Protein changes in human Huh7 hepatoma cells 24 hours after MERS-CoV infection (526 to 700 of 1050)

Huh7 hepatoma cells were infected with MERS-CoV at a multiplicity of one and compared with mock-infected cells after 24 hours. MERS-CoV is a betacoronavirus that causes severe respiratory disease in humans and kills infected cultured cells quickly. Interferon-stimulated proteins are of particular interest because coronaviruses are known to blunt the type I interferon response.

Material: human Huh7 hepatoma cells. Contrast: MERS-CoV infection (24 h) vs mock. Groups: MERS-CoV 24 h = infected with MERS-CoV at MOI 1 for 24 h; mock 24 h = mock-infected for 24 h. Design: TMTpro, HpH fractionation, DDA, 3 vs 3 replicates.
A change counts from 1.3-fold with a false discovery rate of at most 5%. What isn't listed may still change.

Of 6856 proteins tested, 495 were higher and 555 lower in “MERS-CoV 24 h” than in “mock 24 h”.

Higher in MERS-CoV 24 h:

| Symbol | Name | Fold | Same direction in |
| --- | --- | --- | --- |
| DHRS7 | Dehydrogenase/reductase SDR family member 7 | 1.4-fold | 3/3 |
| DCAF13 | DDB1- and CUL4-associated factor 13 | 1.4-fold | 3/3 |
| GDE1 | Glycerophosphodiester phosphodiesterase 1 | 1.4-fold | 3/3 |
| HSPA5 | Endoplasmic reticulum chaperone BiP | 1.4-fold | 3/3 |
| DLAT | Dihydrolipoyllysine-residue acetyltransferase component of pyruvate dehydrogenase complex, mitochondrial | 1.4-fold | 3/3 |
| ZNF579 | Zinc finger protein 579 | 1.4-fold | 3/3 |
| TIMM29 | Mitochondrial import inner membrane translocase subunit Tim29 | 1.4-fold | 3/3 |
| UTP18 | U3 small nucleolar RNA-associated protein 18 homolog | 1.4-fold | 3/3 |
| AKAP1 | A-kinase anchor protein 1, mitochondrial | 1.4-fold | 3/3 |
| MARS2 | Methionine--tRNA ligase, mitochondrial | 1.4-fold | 3/3 |
| ZNF768 | Zinc finger protein 768 | 1.4-fold | 3/3 |
| VDAC2 | Non-selective voltage-gated ion channel VDAC2 | 1.4-fold | 3/3 |
| MRPL4 | Large ribosomal subunit protein uL4m | 1.4-fold | 3/3 |
| NDUFB7 | NADH dehydrogenase [ubiquinone] 1 beta subcomplex subunit 7 | 1.4-fold | 3/3 |
| EI24 | Etoposide-induced protein 2.4 homolog | 1.4-fold | 3/3 |
| PI4KB | Phosphatidylinositol 4-kinase beta | 1.4-fold | 3/3 |
| PDF | Peptide deformylase, mitochondrial | 1.4-fold | 3/3 |
| RGPD1 | RANBP2-like and GRIP domain-containing protein 1 | 1.4-fold | 3/3 |
| LCLAT1 | Lysocardiolipin acyltransferase 1 | 1.4-fold | 3/3 |
| ETFDH | Electron transfer flavoprotein-ubiquinone oxidoreductase, mitochondrial | 1.4-fold | 3/3 |
| SQOR | Sulfide:quinone oxidoreductase, mitochondrial | 1.4-fold | 3/3 |
| RNPS1 | RNA-binding protein with serine-rich domain 1 | 1.4-fold | 3/3 |
| AUP1 | Lipid droplet-regulating VLDL assembly factor AUP1 | 1.4-fold | 3/3 |
| TRAPPC9 | Trafficking protein particle complex subunit 9 | 1.4-fold | 3/3 |
| ATP5MJ | ATP synthase F(0) complex subunit j, mitochondrial | 1.4-fold | 3/3 |
| RPL14 | Large ribosomal subunit protein eL14 | 1.4-fold | 3/3 |
| RPL24 | Large ribosomal subunit protein eL24 | 1.4-fold | 3/3 |
| SCAMP4 | Secretory carrier-associated membrane protein 4 | 1.4-fold | 3/3 |
| ERLIN2 | Erlin-2 | 1.4-fold | 3/3 |
| SLC25A20 | Mitochondrial carnitine/acylcarnitine carrier protein | 1.4-fold | 3/3 |
| RPL31 | Large ribosomal subunit protein eL31 | 1.4-fold | 3/3 |
| TMED5 | Transmembrane emp24 domain-containing protein 5 | 1.4-fold | 3/3 |
| UQCRC2 | Cytochrome b-c1 complex subunit 2, mitochondrial | 1.4-fold | 3/3 |
| BMS1 | Ribosome biogenesis protein BMS1 homolog | 1.4-fold | 3/3 |
| GDPD3 | Lysophospholipase D GDPD3 | 1.4-fold | 3/3 |
| PABPC1 | Polyadenylate-binding protein 1 | 1.4-fold | 3/3 |
| RRP1 | Ribosomal RNA processing protein 1 homolog A | 1.4-fold | 3/3 |
| OSTM1 | Osteopetrosis-associated transmembrane protein 1 | 1.4-fold | 3/3 |
| UMPS | Uridine 5'-monophosphate synthase | 1.4-fold | 3/3 |
| PIP4K2B | Phosphatidylinositol 5-phosphate 4-kinase type-2 beta | 1.4-fold | 3/3 |
| COX20 | Cytochrome c oxidase assembly protein COX20, mitochondrial | 1.4-fold | 3/3 |
| NEURL4 | Neuralized-like protein 4 | 1.4-fold | 3/3 |
| RTKN | Rhotekin | 1.4-fold | 3/3 |
| ACO2 | Aconitate hydratase, mitochondrial | 1.4-fold | 3/3 |
| DDX27 | Probable ATP-dependent RNA helicase DDX27 | 1.4-fold | 3/3 |
| LARS2 | Leucine--tRNA ligase, mitochondrial | 1.4-fold | 3/3 |
| EMC4 | ER membrane protein complex subunit 4 | 1.4-fold | 3/3 |
| DHFR | Dihydrofolate reductase | 1.4-fold | 3/3 |
| DGLUCY | D-glutamate cyclase, mitochondrial | 1.4-fold | 3/3 |
| MOGS | Mannosyl-oligosaccharide glucosidase | 1.4-fold | 3/3 |
| NUP35 | Nucleoporin NUP35 | 1.4-fold | 3/3 |
| CPSF6 | Cleavage and polyadenylation specificity factor subunit 6 | 1.4-fold | 3/3 |
| RING1 | E3 ubiquitin-protein ligase RING1 | 1.4-fold | 3/3 |
| CHP1 | Calcineurin B homologous protein 1 | 1.4-fold | 3/3 |
| PRKCSH | Glucosidase 2 subunit beta | 1.4-fold | 3/3 |
| ODR4 | Protein odr-4 homolog | 1.4-fold | 3/3 |
| KPNA1 | Importin subunit alpha-5 | 1.4-fold | 3/3 |
| VDAC3 | Non-selective voltage-gated ion channel VDAC3 | 1.4-fold | 3/3 |
| CAD | Multifunctional protein CAD | 1.4-fold | 3/3 |
| SPCS2 | Signal peptidase complex subunit 2 | 1.4-fold | 3/3 |
| NSDHL | Sterol-4-alpha-carboxylate 3-dehydrogenase, decarboxylating | 1.4-fold | 3/3 |
| DHODH | Dihydroorotate dehydrogenase (quinone), mitochondrial | 1.4-fold | 3/3 |
| STK39 | STE20/SPS1-related proline-alanine-rich protein kinase | 1.4-fold | 3/3 |
| MRPS14 | Small ribosomal subunit protein uS14m | 1.4-fold | 3/3 |
| MTPAP | Poly(A) RNA polymerase, mitochondrial | 1.4-fold | 3/3 |
| CCDC86 | Coiled-coil domain-containing protein 86 | 1.4-fold | 3/3 |
| NUP54 | Nucleoporin p54 | 1.4-fold | 3/3 |
| VAPB | Vesicle-associated membrane protein-associated protein B/C | 1.4-fold | 3/3 |
| KGD4 | Alpha-ketoglutarate dehydrogenase component 4 | 1.4-fold | 3/3 |
| ATP6V1B2 | V-type proton ATPase subunit B, brain isoform | 1.4-fold | 3/3 |
| GDAP1 | Ganglioside-induced differentiation-associated protein 1 | 1.4-fold | 3/3 |
| ACAT1 | Acetyl-CoA acetyltransferase, mitochondrial | 1.4-fold | 3/3 |
| STAU1 | Double-stranded RNA-binding protein Staufen homolog 1 | 1.4-fold | 3/3 |
| MRM3 | rRNA methyltransferase 3, mitochondrial | 1.4-fold | 3/3 |
| FBXO30 | F-box only protein 30 | 1.4-fold | 3/3 |
| GRWD1 | Glutamate-rich WD repeat-containing protein 1 | 1.4-fold | 3/3 |
| SV2A | Synaptic vesicle glycoprotein 2A | 1.4-fold | 3/3 |
| MYL12B | Myosin regulatory light chain 12B | 1.4-fold | 3/3 |
| DDX18 | ATP-dependent RNA helicase DDX18 | 1.4-fold | 3/3 |
| CBS | Cystathionine beta-synthase-like protein | 1.4-fold | 3/3 |
| PC | Pyruvate carboxylase, mitochondrial | 1.4-fold | 3/3 |
| LMF2 | Lipase maturation factor 2 | 1.4-fold | 3/3 |
| SUCLG1 | Succinate--CoA ligase [ADP/GDP-forming] subunit alpha, mitochondrial | 1.4-fold | 3/3 |
| ACAA1 | 3-ketoacyl-CoA thiolase, peroxisomal | 1.4-fold | 3/3 |
| RPS20 | Small ribosomal subunit protein uS10 | 1.4-fold | 3/3 |
| CHMP1B | Charged multivesicular body protein 1b | 1.4-fold | 3/3 |
| PEX16 | Peroxisomal membrane protein PEX16 | 1.4-fold | 3/3 |
| SNU13 | NHP2-like protein 1 | 1.4-fold | 3/3 |

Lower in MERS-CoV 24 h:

| Gene name | Name | Fold | Same direction in |
| --- | --- | --- | --- |
| PROM1 | Prominin-1 | 1.4-fold | 3/3 |
| AP2B1 | AP-2 complex subunit beta | 1.4-fold | 3/3 |
| ZFYVE16 | Zinc finger FYVE domain-containing protein 16 | 1.4-fold | 3/3 |
| NT5DC1 | 5'-nucleotidase domain-containing protein 1 | 1.4-fold | 3/3 |
| PAFAH1B2 | Platelet-activating factor acetylhydrolase IB subunit alpha2 | 1.4-fold | 3/3 |
| ARF1 | ADP-ribosylation factor 1 | 1.4-fold | 3/3 |
| A1BG | Alpha-1B-glycoprotein | 1.4-fold | 3/3 |
| AIF1L | Allograft inflammatory factor 1-like | 1.4-fold | 3/3 |
| DLG1 | Disks large homolog 1 | 1.4-fold | 3/3 |
| IL6ST | Interleukin-6 receptor subunit beta | 1.4-fold | 3/3 |
| CNN3 | Calponin-3 | 1.4-fold | 3/3 |
| NME2 | Nucleoside diphosphate kinase B | 1.4-fold | 3/3 |
| PALS2 | Protein PALS2 | 1.4-fold | 3/3 |
| TMEM132A | Transmembrane protein 132A | 1.4-fold | 3/3 |
| H1-0 | Histone H1.0 | 1.4-fold | 3/3 |
| TCEA3 | Transcription elongation factor A protein 3 | 1.4-fold | 3/3 |
| PALMD | Palmdelphin | 1.4-fold | 3/3 |
| LRP1 | Prolow-density lipoprotein receptor-related protein 1 | 1.4-fold | 3/3 |
| UBE2M | NEDD8-conjugating enzyme Ubc12 | 1.4-fold | 3/3 |
| CHPF | Chondroitin sulfate synthase 2 | 1.4-fold | 3/3 |
| CKB | Creatine kinase B-type | 1.4-fold | 3/3 |
| TNFRSF10D | Tumor necrosis factor receptor superfamily member 10D | 1.4-fold | 3/3 |
| GABARAPL2 | Gamma-aminobutyric acid receptor-associated protein-like 2 | 1.4-fold | 3/3 |
| TIMM8B | Mitochondrial import inner membrane translocase subunit Tim8 B | 1.4-fold | 3/3 |
| RMDN1 | Regulator of microtubule dynamics protein 1 | 1.4-fold | 3/3 |
| BIRC2 | Baculoviral IAP repeat-containing protein 2 | 1.4-fold | 3/3 |
| PDAP1 | 28 kDa heat- and acid-stable phosphoprotein | 1.4-fold | 3/3 |
| LGR4 | Leucine-rich repeat-containing G-protein coupled receptor 4 | 1.4-fold | 3/3 |
| METAP2 | Methionine aminopeptidase 2 | 1.4-fold | 3/3 |
| DAB2 | Disabled homolog 2 | 1.4-fold | 3/3 |
| MAP1LC3B | Microtubule-associated protein 1 light chain 3 beta | 1.4-fold | 3/3 |
| CTSC | Dipeptidyl peptidase 1 | 1.4-fold | 3/3 |
| HMGCS1 | Hydroxymethylglutaryl-CoA synthase, cytoplasmic | 1.4-fold | 3/3 |
| AHNAK | Neuroblast differentiation-associated protein AHNAK | 1.4-fold | 3/3 |
| NHERF1 | Na(+)/H(+) exchange regulatory cofactor NHE-RF1 | 1.4-fold | 3/3 |
| GIPC2 | PDZ domain-containing protein GIPC2 | 1.4-fold | 3/3 |
| SRRM1 | Serine/arginine repetitive matrix protein 1 | 1.4-fold | 3/3 |
| SARNP | SAP domain-containing ribonucleoprotein | 1.4-fold | 3/3 |
| DDX39B | Spliceosome RNA helicase DDX39B | 1.4-fold | 3/3 |
| PTPRD | Receptor-type tyrosine-protein phosphatase delta | 1.4-fold | 3/3 |
| RTF2 | Replication termination factor 2 | 1.4-fold | 3/3 |
| EPB41L2 | Band 4.1-like protein 2 | 1.4-fold | 3/3 |
| PEG10 | Retrotransposon-derived protein PEG10 | 1.4-fold | 3/3 |
| ARPC1A | Actin-related protein 2/3 complex subunit 1A | 1.4-fold | 3/3 |
| TPM3 | Tropomyosin alpha-3 chain | 1.4-fold | 3/3 |
| PGM1 | Phosphoglucomutase-1 | 1.4-fold | 3/3 |
| PTBP2 | Polypyrimidine tract-binding protein 2 | 1.4-fold | 3/3 |
| LAMA4 | Laminin subunit alpha-4 | 1.4-fold | 3/3 |
| PLEKHA6 | Pleckstrin homology domain-containing family A member 6 | 1.4-fold | 3/3 |
| CCDC50 | Coiled-coil domain-containing protein 50 | 1.4-fold | 3/3 |
| GATA6 | Transcription factor GATA-6 | 1.4-fold | 3/3 |
| LRP6 | Low-density lipoprotein receptor-related protein 6 | 1.4-fold | 3/3 |
| F11R | Junctional adhesion molecule A | 1.4-fold | 3/3 |
| LMO7 | LIM domain only protein 7 | 1.4-fold | 3/3 |
| LIN7C | Protein lin-7 homolog C | 1.4-fold | 3/3 |
| EEA1 | Early endosome antigen 1 | 1.4-fold | 3/3 |
| MAN1A1 | Mannosyl-oligosaccharide 1,2-alpha-mannosidase IA | 1.4-fold | 3/3 |
| UBLCP1 | Ubiquitin-like domain-containing CTD phosphatase 1 | 1.4-fold | 3/3 |
| PSMB7 | Proteasome subunit beta type-7 | 1.4-fold | 3/3 |
| TOM1 | Target of Myb1 membrane trafficking protein | 1.4-fold | 3/3 |
| SPAG7 | Sperm-associated antigen 7 | 1.4-fold | 3/3 |
| POTEF | POTE ankyrin domain family member F | 1.4-fold | 3/3 |
| UHRF1 | E3 ubiquitin-protein ligase UHRF1 | 1.4-fold | 3/3 |
| NR2C2 | Nuclear receptor subfamily 2 group C member 2 | 1.4-fold | 3/3 |
| ASAP2 | Arf-GAP with SH3 domain, ANK repeat and PH domain-containing protein 2 | 1.4-fold | 3/3 |
| CDC42EP4 | Cdc42 effector protein 4 | 1.4-fold | 3/3 |
| PARVB | Beta-parvin | 1.4-fold | 3/3 |
| HMGB2 | High mobility group protein B2 | 1.4-fold | 3/3 |
| GRB2 | Growth factor receptor-bound protein 2 | 1.4-fold | 3/3 |
| ARNT | Aryl hydrocarbon receptor nuclear translocator | 1.4-fold | 3/3 |
| HAX1 | HCLS1-associated protein X-1 | 1.4-fold | 3/3 |
| ACTR2 | Actin-related protein 2 | 1.4-fold | 3/3 |
| CKMT1A | Creatine kinase U-type, mitochondrial | 1.4-fold | 3/3 |
| RBPMS | RNA-binding protein with multiple splicing | 1.4-fold | 3/3 |
| NFIL3 | Nuclear factor interleukin-3-regulated protein | 1.4-fold | 3/3 |
| CDK17 | Cyclin-dependent kinase 17 | 1.4-fold | 3/3 |
| RBBP4 | Histone-binding protein RBBP4 | 1.4-fold | 3/3 |
| TPM1 | Tropomyosin alpha-1 chain | 1.4-fold | 3/3 |
| CLIC4 | Chloride intracellular channel protein 4 | 1.4-fold | 3/3 |
| CKS2 | Cyclin-dependent kinases regulatory subunit 2 | 1.4-fold | 3/3 |
| OTUD5 | OTU domain-containing protein 5 | 1.4-fold | 3/3 |
| RBM3 | RNA-binding protein 3 | 1.4-fold | 3/3 |
| CPN2 | Carboxypeptidase N subunit 2 | 1.4-fold | 3/3 |
| COTL1 | Coactosin-like protein | 1.4-fold | 3/3 |
| PSMA4 | Proteasome subunit alpha type-4 | 1.4-fold | 3/3 |
| STX10 | Syntaxin-10 | 1.4-fold | 3/3 |
| ACP6 | Lysophosphatidic acid phosphatase type 6 | 1.4-fold | 3/3 |